Title: U3 small nucleolar RNA-associated protein 22 (utp22), Schizosaccharomyces pombe

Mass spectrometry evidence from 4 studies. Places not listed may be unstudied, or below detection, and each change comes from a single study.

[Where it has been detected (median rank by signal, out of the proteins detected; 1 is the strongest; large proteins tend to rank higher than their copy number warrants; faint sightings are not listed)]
  cultured cells [#1200 of 3000 (2 studies, 1100 to 1200)]

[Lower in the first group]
  phosphate-free medium for 4 h vs before starvation [Schizosaccharomyces pombe whole-cell lysates]: 1.4x
  phosphate-free medium for 8 h vs before starvation [Schizosaccharomyces pombe whole-cell lysates]: 1.6x
  phosphate-free medium for 12 h vs before starvation [Schizosaccharomyces pombe whole-cell lysates]: 1.7x
  phosphate-free medium for 24 h vs before starvation [Schizosaccharomyces pombe whole-cell lysates]: 1.7x

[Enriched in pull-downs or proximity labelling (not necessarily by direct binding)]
  Hap2-GFP pull-down vs untagged control [anti-GFP pull-downs from fission yeast cells]: quantified only in Hap2-GFP bait (n=3)